## Eif3k Eukaryotic translation initiation factor 3 subunit K, Rattus norvegicus

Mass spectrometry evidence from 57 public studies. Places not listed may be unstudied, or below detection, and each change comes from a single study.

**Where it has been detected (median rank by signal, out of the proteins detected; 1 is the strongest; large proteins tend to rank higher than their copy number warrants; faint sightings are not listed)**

- heart primordium: no. 720 of 7200 (1 study)
- primitive heart tube: no. 740 of 7100 (1 study)
- NR8383 cells: no. 940 of 6000 (1 study)
- astrocytes: no. 770 of 3700 (1 study)
- INS-1E cells: no. 1400 of 10000 (1 study)
- testis: no. 990 of 4400 (2 studies, 960 to 1000)
- PC12 cells: no. 930 of 3700 (2 studies, 800 to 1100)
- thymus: no. 970 of 3800 (1 study)
- cerebellum molecular layer: no. 1200 of 5100 (1 study)
- cardiomyocytes: no. 1000 of 3500 (2 studies, 730 to 1300)
- cerebellar white matter: no. 1300 of 4900 (1 study)
- kidney: no. 1500 of 6200 (4 studies, 840 to 2000)
- RCS cells: no. 1100 of 3400 (1 study)
- glomerulus: no. 1500 of 6200 (1 study)
- skeletal muscle: no. 1200 of 3400 (1 study)
- cultured neuronal cells: no. 1700 of 6300 (1 study)
- lung: no. 1900 of 7600 (2 studies, 1400 to 2400)
- INS-1 cells: no. 1600 of 5000 (1 study)
- heart left ventricle: no. 1300 of 3300 (4 studies, 1100 to 1700)
- bone marrow mesenchymal stromal cells: no. 2000 of 7300 (1 study)
- hippocampus: no. 1800 of 5600 (5 studies, 1400 to 3300)
- cortical neurons: no. 1700 of 4700 (1 study)
- kidney tubules: no. 1900 of 5900 (1 study)
- liver: no. 1600 of 3700 (7 studies, 1200 to 2000)
- trigeminal ganglion: no. 1900 of 4800 (1 study)
- neurointermediate lobe of pituitary: no. 2400 of 7400 (2 studies, 2100 to 2700)
- submandibular gland: no. 2000 of 4700 (1 study)
- cardiac fibroblasts: no. 1500 of 2800 (1 study)
- cardiomyocyte-neuron co-culture: no. 1500 of 2500 (1 study)
- brain: no. 2200 of 5400 (2 studies, 1500 to 2900)
- primary hepatocytes: no. 1400 of 2200 (1 study)
- nucleus accumbens: no. 2500 of 5900 (2 studies, 2400 to 2500)
- heart: no. 2300 of 4600 (5 studies, 1900 to 3100)
- medial amygdala: no. 2400 of 4500 (1 study)
- atrial cardiomyocytes: no. 2300 of 4400 (1 study)
- R28 cells: no. 2500 of 4200 (1 study)
- frontal cortex: no. 3200 of 5800 (2 studies, 2400 to 4100)
- spinal cord: no. 4000 of 6700 (2 studies, 3200 to 4800)

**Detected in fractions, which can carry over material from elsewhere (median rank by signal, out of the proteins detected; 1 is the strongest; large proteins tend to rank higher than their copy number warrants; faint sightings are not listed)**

- INS-1E cells, membranes: no. 810 of 9300 (1 study)
- INS-1E cells, cytoplasm: no. 1300 of 6800 (1 study)
- INS-1E cells, nucleus: no. 1700 of 9300 (1 study)
- L6 myoblasts, membranes: no. 1800 of 6200 (1 study)

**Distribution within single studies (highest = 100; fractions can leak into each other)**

- fractions of INS-1E cells: membranes 100, cytoplasm 59, whole 54, nucleus 48

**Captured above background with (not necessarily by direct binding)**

- anti-AKAP2 immunoprecipitations from primary rat cardiac fibroblasts | AKAP2 immunoprecipitation vs control IgG | quantified only in AKAP2 IP (n=3)

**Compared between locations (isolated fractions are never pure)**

- femoral bone tissue of rats | defect callus with scaffold vs contralateral bone, diabetic rats, 21 days | 2× lower (n=4)
- Rattus norvegicus INS-1E cells | membrane fraction vs total lysate | 1.5× higher (n=3)
- Rattus norvegicus | testis vs kidney | 1.5× higher (n=4)